Met-Phe

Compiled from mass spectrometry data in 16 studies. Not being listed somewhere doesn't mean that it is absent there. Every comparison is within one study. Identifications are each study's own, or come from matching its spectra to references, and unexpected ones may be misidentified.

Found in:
- feces (Mus musculus) [5 studies]
- feces (Homo sapiens) [2 studies]
- ileum (Mus musculus) [2 studies]
- feces (Rattus norvegicus) [2 studies]
- onion (Allium cepa) [1 study]
- plant tissue (Astragalus membranaceus) [1 study]
- plant tissue (Bassia scoparia) [1 study]
- mixed tissues (Carica papaya) [1 study]
- cultured cells (Eggerthella lenta) [1 study]
- cultured cells (Fusobacterium nucleatum) [1 study]
- plant tissue (Ginkgo biloba) [1 study]
- saliva (Homo sapiens) [1 study]
- jejunum lumen (Homo sapiens) [1 study]
- lettuce (Lactuca sativa) [1 study]
- plant tissue (Lycium chinense) [1 study]
- duodenum (Mus musculus) [1 study]
- jejunum (Mus musculus) [1 study]
- stomach (Mus musculus) [1 study]
- adrenal gland (Mus musculus) [1 study]
- plant tissue (Polygonatum cyrtonema) [1 study]
- plant tissue (Portulaca oleracea) [1 study]
- feces (microbial community with Canis lupus) [1 study]
- feces (microbial community with Hyaena hyaena) [1 study]

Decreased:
- 48 h vs 6 h of growth in CHG medium — anaerobic liquid cultures of Fusobacterium nucleatum (cells and medium) — 2.1x (n=3)
- 48 h vs 6 h of growth in Mega medium — anaerobic liquid cultures of Fusobacterium nucleatum (cells and medium) — 3.5x (n=3)